**Mus musculus Cpe, Carboxypeptidase E**

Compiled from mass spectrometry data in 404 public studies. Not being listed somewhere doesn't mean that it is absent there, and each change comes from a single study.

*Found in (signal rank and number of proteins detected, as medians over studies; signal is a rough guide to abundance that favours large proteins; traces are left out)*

  pancreatic islets  #26 of 4100 (8 studies, middle half 24 to 42)
  pancreatic beta cells  #47 of 2700 (2 studies, 46 to 48)
  MIN6 cells  #140 of 5600 (2 studies, 74 to 200)
  cerebrospinal fluid  #73 of 900 (8 studies, middle half 54 to 82)
  cultured hippocampal neurons  #280 of 4400 (1 study)
  hippocampal neurons  #450 of 7300 (2 studies)
  thalamus  #510 of 8800 (1 study)
  lung fibroblasts  #470 of 7100 (1 study)
  suprachiasmatic nucleus  #230 of 1500 (1 study)
  cortico-hippocampal neurons  #430 of 3800 (1 study)
  frontal cortex  #510 of 5400 (2 studies, 170 to 860)
  saliva  #370 of 2700 (1 study)
  podocytes  #730 of 7400 (1 study)
  neuroblastoma tumor  #800 of 8200 (2 studies, 470 to 1100)
  brain interstitial fluid  #210 of 510 (1 study)
  hippocampal slice culture  #390 of 1800 (1 study)
  ascites  #370 of 1500 (2 studies, 330 to 400)
  hippocampus  #630 of 4100 (48 studies, middle half 540 to 760)
  hypothalamus  #620 of 3900 (9 studies, middle half 540 to 720)
  hippocampal CA pyramidal cell layer  #640 of 3800 (1 study)
  KPK cells  #650 of 3700 (1 study)
  midbrain  #770 of 5100 (1 study)
  primary neurons  #840 of 5000 (2 studies, 390 to 1300)
  prefrontal cortex  #890 of 5600 (4 studies, 500 to 1000)
  cortical neurons  #830 of 4900 (9 studies, middle half 670 to 940)
  Purkinje cells  #610 of 2600 (1 study)
  cortex  #790 of 4200 (3 studies, 780 to 930)
  striatum  #880 of 4900 (10 studies, middle half 800 to 1100)
  dentate gyrus  #790 of 3800 (2 studies, 410 to 1200)
  forebrain  #880 of 4700 (2 studies, 850 to 920)
  cerebral cortex  #910 of 4800 (14 studies, middle half 730 to 1000)
  brain  #880 of 4400 (46 studies, middle half 760 to 1100)
  mixed forebrain culture  #800 of 3300 (1 study)
  olfactory bulb  #840 of 3600 (3 studies, 770 to 980)
  KP-1 cells  #900 of 3600 (1 study)
  circle of Willis  #940 of 4000 (1 study)
  ventral tegmental area  #860 of 3200 (1 study)
  corpus callosum  #1100 of 5100 (2 studies, 960 to 1200)
  cortical cultures  #1000 of 4200 (1 study)
  cortical astrocytes  #1300 of 6500 (1 study)
  lymph node fibroblastic reticular cells  #880 of 2800 (1 study)
  medial prefrontal cortex  #830 of 2400 (1 study)
  hepatoma cells  #1600 of 8600 (1 study)
  astrocytes  #1500 of 6800 (2 studies, 290 to 2700)
  dentate gyrus granule cell layer  #1100 of 3700 (1 study)
  thoracic aorta  #1600 of 7900 (1 study)
  left atrium  #1400 of 5500 (1 study)
  brainstem  #1300 of 5000 (2 studies, 1300 to 1400)
  quadriceps muscle  #1200 of 4200 (2 studies, 860 to 1600)
  lung tumor  #1300 of 4400 (1 study)
  NSC-34 cells  #1600 of 6300 (1 study)
  right atrium  #1500 of 5500 (1 study)
  nucleus accumbens  #860 of 1700 (4 studies, 800 to 1000)
  neural stem cells  #1300 of 4000 (3 studies, 470 to 3400)
  forebrain excitatory neurons  #1500 of 4700 (1 study)
  microglia  #1800 of 6100 (8 studies, middle half 1600 to 2900)
  CLU177 cells  #1500 of 4100 (1 study)
  spinal cord  #1400 of 3300 (5 studies, 1200 to 1700)
  spinal cord stem cell cultures  #1700 of 4900 (1 study)
  cerebellum  #1600 of 4500 (10 studies, middle half 1400 to 1700)
  cortical GFP-negative cells  #1500 of 3900 (2 studies, 1200 to 1800)
  blood plasma  #1200 of 2400 (1 study)
  cortical cultures (Mus musculus with Human alphaherpesvirus 1)  #1600 of 4100 (1 study)
  neural retina  #2000 of 6200 (2 studies, 1900 to 2000)
  cardiac endothelial cells  #1200 of 2100 (1 study)
  B16-F10 cells  #2200 of 7400 (1 study)
  aorta  #1700 of 4400 (3 studies, 1400 to 2600)
  skin fibroblasts  #1900 of 5400 (1 study)
  prostate  #1400 of 3100 (2 studies, 720 to 2100)
  cortical neurons (Mus musculus with West Nile virus)  #1800 of 4800 (1 study)
  Paneth cells  #1800 of 4600 (1 study)
  pancreatic epithelial cells  #2000 of 5400 (1 study)
  ovary  #2300 of 6900 (2 studies, 1700 to 2900)
  renal proximal tubule cells  #1300 of 2000 (1 study)
  pancreatic cancer cells  #2500 of 7100 (1 study)
  intestine  #2300 of 6000 (4 studies, 1300 to 3300)
  hippocampal graft (Homo sapiens with Mus musculus)  #2600 of 7600 (1 study)
  gastrocnemius muscle  #2100 of 4700 (2 studies, 1400 to 2800)
  urine  #1400 of 2000 (1 study)
  C2C12 cells  #2400 of 6100 (2 studies, 1600 to 3200)
  aortic root  #1500 of 2400 (1 study)
  brain endothelial cells  #2100 of 4300 (5 studies, 1300 to 2600)
  pancreas  #2700 of 7400 (2 studies, 2500 to 3000)
  inhibitory forebrain neurons  #2000 of 3800 (1 study)
  retina  #2200 of 4600 (8 studies, middle half 2000 to 2400)
  dorsal root ganglion  #2800 of 7900 (3 studies, 1800 to 3100)
  colon  #2900 of 8200 (4 studies, 1500 to 3800)
  embryonic fibroblasts  #2600 of 6400 (17 studies, middle half 2000 to 3000)
  distal colon  #2600 of 6000 (1 study)
  heart left ventricle  #2400 of 5100 (2 studies, 1800 to 3100)
  superior mesenteric artery  #1700 of 2400 (1 study)
  morula  #2000 of 3300 (1 study)
  Y1 cells  #2000 of 3400 (1 study)
  embryo head  #3000 of 7400 (1 study)
  stomach  #3000 of 7700 (3 studies, 1500 to 4600)
  pericytes  #2500 of 5000 (1 study)
  colon epithelial cells  #2700 of 5800 (4 studies, 2200 to 3000)
  cardiomyocytes  #2700 of 5800 (2 studies, 2700 to 2800)
  Paneth cells (Mus musculus with Salmonella enterica)  #2500 of 4600 (1 study)
  mIMCD3 cells  #2700 of 5400 (1 study)
  spinal cord neural stem cells  #2700 of 5400 (1 study)
  proximal colon  #2900 of 5900 (1 study)
  retinal progenitor cells  #2600 of 4700 (1 study)
  kidney  #3500 of 8200 (2 studies, 3000 to 3900)
  nucleus pulposus  #2500 of 4300 (1 study)
  Hepa 1-6 cells  #3500 of 7800 (1 study)
  Neuro-2a cells  #3300 of 6900 (3 studies, 2300 to 3500)
  testis  #3500 of 7800 (4 studies, 2800 to 5300)
  skeletal muscle  #2700 of 4600 (5 studies, 1400 to 4700)
  ML-1 cells  #3400 of 7000 (1 study)
  jejunum  #3600 of 7600 (2 studies, 1900 to 5300)
  CD8+ T cells  #3600 of 7700 (2 studies, 2800 to 4500)
  tenocytes  #3300 of 6200 (1 study)
  embryonic cerebral cortex  #3300 of 6200 (2 studies, 2800 to 3800)
  B16 cells  #3200 of 5600 (1 study)
  heart  #2900 of 4800 (7 studies, 2000 to 4400)
  colon (Mus musculus with Citrobacter rodentium)  #2900 of 4700 (1 study)
  LLC cells  #3200 of 5500 (1 study)
  neocortex  #3100 of 5100 (1 study)
  iKras PDAC cells  #3100 of 5100 (1 study)
  large intestine  #3900 of 7300 (1 study)
  small intestine  #3800 of 6900 (1 study)
  NIH-3T3 cells  #3400 of 5500 (2 studies, 2800 to 4100)
  sciatic nerve  #3900 of 7000 (3 studies, 2500 to 3900)
  calvarial osteoblasts  #3300 of 4800 (1 study)
  right ventricle  #3400 of 5100 (1 study)
  small cell lung cancer cells  #3600 of 5700 (1 study)
  LM3 cells  #3700 of 5800 (1 study)
  intestinal epithelial cells  #4300 of 7300 (1 study)
  bone marrow-derived macrophages  #4000 of 6100 (1 study)
  N9 microglia  #4000 of 6300 (1 study)
  fibroblasts  #4600 of 7900 (1 study)
  ileum  #4000 of 6100 (1 study)
  colon epithelium (Mus musculus with Citrobacter rodentium)  #4200 of 6300 (1 study)

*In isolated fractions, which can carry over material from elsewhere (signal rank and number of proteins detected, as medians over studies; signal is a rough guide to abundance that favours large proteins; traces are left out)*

  prostate organoids, culture medium  #2 of 310 (1 study)
  astrocytes, culture medium  #9 of 3400 (1 study)
  keratinocytes, culture medium  #7 of 330 (1 study)
  cortical cultures, culture medium  #27 of 2500 (1 study)
  9091 pancreatic cancer cells, culture medium  #31 of 2700 (1 study)
  pancreatic cancer cells, culture medium  #34 of 2800 (1 study)
  brain endothelial cells, culture medium  #29 of 2000 (1 study)
  Melan-a cells, culture medium  #23 of 850 (1 study)
  embryonic fibroblasts, culture medium  #39 of 2300 (2 studies, 34 to 44)
  dermal fibroblasts, culture medium  #28 of 1100 (2 studies, 13 to 42)
  Tm1 cells, culture medium  #27 of 940 (1 study)
  cancer-associated fibroblasts, culture medium  #53 of 3400 (1 study)
  8661 pancreatic cancer cells, culture medium  #52 of 2600 (1 study)
  MIN6 cells, culture medium  #40 of 1100 (1 study)
  MIN6 cells, extracellular vesicles  #48 of 1100 (1 study)
  MC38 cells, culture medium  #74 of 1800 (1 study)
  SCLC cells, extracellular vesicles  #87 of 2300 (1 study)
  cortical cultures, culture medium (Mus musculus with Human alphaherpesvirus 1)  #100 of 2600 (1 study)
  reprogrammed hepatocytes, culture medium  #88 of 1700 (1 study)
  3T3-J2 fibroblasts, culture medium  #81 of 1100 (1 study)
  TKE2 cells, extracellular vesicles  #88 of 1200 (1 study)
  cerebrospinal fluid, depleted of abundant proteins  #47 of 220 (1 study)
  fibroblasts, culture medium  #170 of 1900 (2 studies, 65 to 280)
  cerebellar neurons, axons  #180 of 1100 (1 study)
  cerebral cortex, synaptoneurosomes  #540 of 8600 (1 study)
  hippocampus, FACS-sorted mossy fiber synaptosomes  #310 of 2400 (1 study)
  brain endothelial cells, extracellular vesicles  #440 of 4900 (1 study)
  brain, extracellular vesicles  #290 of 1700 (4 studies, 190 to 310)
  hippocampus, P2 membrane fraction  #390 of 2900 (1 study)
  hippocampus, synaptosomes  #480 of 3900 (6 studies, 420 to 660)
  cortical neuron neurites, neurites  #550 of 4500 (1 study)
  hippocampus, cytosol  #760 of 7800 (1 study)
  cortical neurons, membranes  #410 of 2100 (1 study)
  brain, synaptic vesicles  #520 of 3100 (1 study)
  pancreas, soluble fraction  #600 of 4000 (1 study)
  cortical neuron soma, soma  #750 of 5800 (1 study)
  inferior colliculus, synaptosome-enriched P2 fraction  #680 of 4700 (1 study)
  cerebral cortex, synaptosomes  #790 of 6400 (2 studies, 590 to 990)
  dermal microvascular endothelial cells, extracellular vesicles  #580 of 3300 (1 study)
  brain, synaptoneurosomes  #710 of 4300 (1 study)
  synaptosomes  #600 of 3000 (1 study)
  hippocampus, synaptic membranes  #590 of 2900 (1 study)
  brain, membranes  #720 of 3900 (3 studies, 220 to 760)
  cerebral cortex, cytosol  #1100 of 8200 (1 study)
  brain, mitochondria  #700 of 3100 (1 study)
  striatum, synaptic membranes  #670 of 2700 (2 studies, 660 to 670)
  striatum synaptosomes, synaptosomes  #700 of 2500 (1 study)
  striatum, synaptosomes  #1200 of 7800 (1 study)
  prefrontal cortex, synaptic membranes  #860 of 3100 (1 study)
  gonadal white adipocytes, culture medium  #1400 of 6900 (1 study)
  retina, membranes  #1200 of 4200 (1 study)
  C2C12 cells, cytoplasm  #2000 of 6900 (1 study)
  brain microvessels, microvascular fragments  #2400 of 9100 (1 study)

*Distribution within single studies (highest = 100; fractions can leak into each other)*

  left atrium 100, right atrium 85, right ventricle 10, left ventricle 4
  brain 100, liver 23, kidney 20
  microglia 100, BV-2 cells 3
  hippocampus 100, cerebral cortex 69, cerebellum 40
  brain 100, liver 22, kidney 19
  brain 100, large intestine 32, stomach 23, small intestine 20
  dorsal spinal cord 100, dorsal root ganglion 29, sciatic nerve 17, paw skin 7
  septum 100, hippocampus 91, striatum 74, tectum 71, down to cerebellum 28
  fractions of 4T1 cells: motile vesicles 100, 2800 g pellet 78, small extracellular vesicles 34, large extracellular vesicles 34, down to blebbisomes 25

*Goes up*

  low-quality vs standard-quality feeder layer, medium at 6 h, in conditioned medium of lethally irradiated mouse 3T3-J2 fibroblast feeder cells: 3.9x (n=3)
  low-quality vs standard-quality feeder layer, medium at 16 h, in conditioned medium of lethally irradiated mouse 3T3-J2 fibroblast feeder cells: 4.5x (n=3)
  Compound 27 Elovl1 inhibitor (7 days) vs vehicle, in membrane fraction of bone marrow cells from INR leukemic mice co-cultured with bone marrow endothelial cells: 2.2x (n=3)
  Pex2 knockout vs control, in brainstem of 10-day-old mice: 1.6x (n=5)
  insulin (10 nM, 6 h) vs untreated, in conditioned serum-free medium of differentiated C2C12 myotubes: 2.2x (n=5)
  Acly shRNA knockdown vs control, in mouse C3H10T1/2 cells: 2.7x (n=3)
  pexidartinib (PLX3397) microglia depletion vs untreated control, in cerebrospinal fluid of 3-month-old C57BL/6J mice: 1.8x (n=9)
  lysolecithin lesion at 7 dpi vs no injection, in corpus callosum of mice: 1.7x (n=4)
  CYLD-deficient vs wild-type, day 3 of reprogramming, in mouse embryonic fibroblasts and early iPSC colonies during reprogramming with Yamanaka factors: 2.4x (n=3)
  50 nM rapamycin (40 h) vs DMSO in Elp3 knockout cells, in mouse EPP2 pancreatic cancer cells with doxycycline-induced Cas9: 1.5x (n=5)
  heterozygous Chchd10 mutant knock-in vs wild type, in heart tissue of mice: 1.5x (n=4)
  6-AN/Cys@ZIF-8 (24 h) vs untreated, in mouse Hepa1-6 hepatoma cells: 2.2x (n=4)
  differentiated enterocyte-like state (Wnt inhibition with IWP-2) vs crypt-like state (Wnt stimulation with CHIR99021), in mini-gut organoids grown from mouse Lgr5+ intestinal stem cells in Matrigel: 2.6x (n=3)
  differentiated (Wnt inhibition, IWP-2) vs crypt-like (Wnt stimulation, CHIR99021), in mini-gut organoids grown in Matrigel from mouse Lgr5+ intestinal stem cells: 2.6x (n=3)
  osmotic stress (sucrose 450 mosm/L, 24 h) vs control medium, both mock transfected, in mouse embryonic fibroblast (MEF) cells: quantified only in mock osmotic (n=5)
  osmotic stress (sucrose 450 mosm/L, 24 h) vs control medium, both Bpgm knockdown, in mouse embryonic fibroblast (MEF) cells: quantified only in siBPGM osmotic (n=5)
  Cln3Δex7/8 homozygous vs control, at 12 months of age, in acutely isolated (CD11b MACS) microglia from mice: 1.6x (n=4)
  E15.5 vs E14, in neocortex lysate of CD-1 mice: 1.8x (n=3)
  P0 vs E17, in neocortex lysate of CD-1 mice: 1.8x (n=3)
  hormone pellet (8 weeks) vs untreated, in prostate tissue of mice: 12x (n=7)
  Mfn2 knockout vs control, at 8 weeks, in YFP-high sorted Purkinje neurons of mice: 2x (n=3)
  female vs male, in young mice, in tear fluid of C57BL/6 mice: 3.3x (n=9)
  Mov10l1 conditional knockout vs littermate control, in testes of adult mice: 7.1x (n=5)
  NHWD870 (4 mg/kg, 3 weeks) vs untreated, in testis of six-week-old male C57 mice: 2.1x (n=3)

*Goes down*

  50 uM H2O2 for 6 h vs untreated, in mouse 661W photoreceptor-derived cells: 1.3x (n=3)
  50 uM H2O2 for 12 h vs untreated, in mouse 661W photoreceptor-derived cells: 1.7x (n=3)
  trametinib plus nintedanib (3 days) vs untreated, in secreted proteins in concentrated culture supernatant of mouse 9091 pancreatic cancer cells: 2.9x (n=3)
  trametinib plus nintedanib (7 days) vs untreated, in secreted proteins in concentrated culture supernatant of mouse 9091 pancreatic cancer cells: 4.1x (n=3)
  Psme3 siRNA vs control luciferase siRNA, in mouse C2C12 myoblast cells: 1.6x (n=2)
  DSS colitis day 10 vs healthy, in decellularized extracellular matrix of colon from mice: 2.5x (n=5)
  DSS colitis day 38 vs healthy, in decellularized extracellular matrix of colon from mice: 4.5x (n=5)
  DSS colitis day 80 vs healthy, in decellularized extracellular matrix of colon from mice: 3.2x (n=5)
  C. rodentium-attached vs non-attached cells, wild-type infection at 6 dpi, in EpCAM+ colonic epithelial cells sorted from distal colon of C57BL/6 mice: 1.6x (n=3)
  Hpb infection (day 14) vs naive, in mast cell ST2 cKO mice, in duodenum of adult MCPT5Cre x ST2f/f mast cell ST2 conditional knockout mice: 1.6x (n=4)
  day 3 vs day 0 of reprogramming, wild-type, in mouse embryonic fibroblasts and early iPSC colonies during reprogramming with Yamanaka factors: 4.5x (n=3)
  day 3 vs day 0 of reprogramming, CYLD-deficient, in mouse embryonic fibroblasts and early iPSC colonies during reprogramming with Yamanaka factors: 2.4x (n=3)
  200 nM halofuginone (5 h) vs untreated, in eIF2α S/S cells, in mouse embryonic fibroblasts with wild-type eIF2α (S/S): 2.4x (n=2)
  200 nM halofuginone (5 h) vs untreated, in eIF2α A/A cells, in mouse embryonic fibroblasts with non-phosphorylatable eIF2α (S51A, A/A): 2.3x (n=2)
  COX10 knockout vs wild type, in gastrocnemius muscle of adult male mice: 2.2x (n=3)
  medium from Atg7 knockout adipocytes vs medium from wild type adipocytes, both on high-fat diet, in medium conditioned for 24 h by gonadal white adipose tissue adipocytes from high-fat-diet-fed mice: 19x (n=4)
  Lrrc58 siRNA B vs scramble siRNA, in primary hepatocytes isolated from mouse liver, cultured: 1.5x (n=5)
  Kdm5b knockout pool vs wild type, in immortalized adult-derived mouse microglial (IMG) cells: 2x (n=3)
  wild-type Citrobacter rodentium infection vs uninfected, in intestinal epithelial cells isolated from the colon of mice: 1.4x (n=2)
  ethanol vs untreated, in wild-type cells, in mouse kidney medullary (KM) cells: quantified only in WT untreated (n=3)
  Slc33a1 knockout with empty vector vs Slc33a1 cDNA add-back, in Slc33a1 knockout KPK mouse lung cancer cells: 1.3x (n=3)
  450 mOsm/l medium vs 350 mOsm/l control, both at 37 °C, in quiescent primary lung fibroblasts from mice, grown to confluence in culture: 2.3x (n=2)
  32 °C vs 37 °C, both in 350 mOsm/l medium, in quiescent primary lung fibroblasts from mice, grown to confluence in culture: 2.7x (n=2)
  APP NL-G-F knock-in vs wild type, 12 months old, in CD11b-positive microglia isolated from cerebrum of mice: 1.9x (n=3)
  EVs from cytokine-treated cells vs EVs from untreated cells, in small extracellular vesicles secreted by mouse MIN6 beta cells: 5.9x (n=3)
  siRNA knockdown vs negative control siRNA, in cultured NG2-positive pericytes from mouse skin: 1.7x (n=3)
  doxycycline-induced ERG expression vs untreated, in secreted proteins in conditioned medium of mouse prostate organoids carrying a doxycycline-inducible ERG vector: 1.9x (n=4)
  voluntary wheel running vs sedentary, female mice at ZT16, in quadriceps muscle of young mice: 1.6x (n=3)
  rod-specific Vhl knockout vs control, in photoreceptor segments of retinas from 2.5-month-old mice: 1.6x (n=6)
  CAG-TFAM overexpression vs control, in skeletal muscle of C57BL/6N mice: 3.2x (n=4)
  smooth muscle-specific LRP1 knockout vs wild type, in superior mesenteric artery of 14-week-old mice: 2.2x (n=4)

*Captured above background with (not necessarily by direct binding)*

  TurboID pull-down vs general negative control, in TurboID streptavidin pull-downs from mouse embryonic fibroblast cells: 3.4x (n=5)

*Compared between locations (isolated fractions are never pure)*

  MoVes vs small EVs, in extracellular vesicles from mouse 4T1 breast cancer cells: 3.3x higher (n=3)
  MoVes vs large EVs, in extracellular vesicles from mouse 4T1 breast cancer cells: 2.4x higher (n=3)
  brain capillary fraction vs whole brain lysate, in Mus musculus: 4.6x lower (n=4)
  isolated brain endothelial cells vs full brain tissue, in Mus musculus: 2.5x lower (n=4)
  cerebellum vs hippocampus, males, in Mus musculus synaptic membranes: 2.5x lower (n=4)
  cerebellum vs frontal cortex, in Mus musculus: 1.9x lower (n=8)
  GFP-positive interneurons vs GFP-negative cells, both from sham mice, in Mus musculus: 3.3x lower (n=6)
  GFP-positive interneurons vs GFP-negative cells, both sham, in Mus musculus: 1.9x lower (n=6)
  dentate gyrus granule cells vs CA pyramidal cells, in Mus musculus: 1.7x lower (n=2)
  dorsal spinal cord vs dorsal root ganglia, in Mus musculus: 3.5x higher (n=6)
  hippocampus vs cerebral cortex, in Mus musculus: 1.6x higher (n=16)
  kidney vs brain, in Mus musculus: 5.2x lower (n=2)
  kidney vs brain, in Mus musculus: 5.5x lower (n=2)
  left atrium vs left ventricle, in heart tissue of mice: 19x higher (n=3)
  Lgr5-high cells vs Lgr5-low cells, in Mus musculus: 2.2x lower (n=12)
  liver vs brain, in Mus musculus: 4.3x lower (n=2)
  liver vs brain, in Mus musculus: 4.5x lower (n=2)
  nucleus vs cytosol, in mouse neural stem cells: 1.6x lower (n=4)
  endocrine-progenitor-enriched (Ngn3-Venus positive) vs non-EP cells, in FACS-sorted embryonic (E15.5) pancreatic epithelial cells of Ngn3-Venus fusion reporter mice: 12x higher (n=4)
  right atrium vs right ventricle, in heart tissue of mice: 7.4x higher (n=3)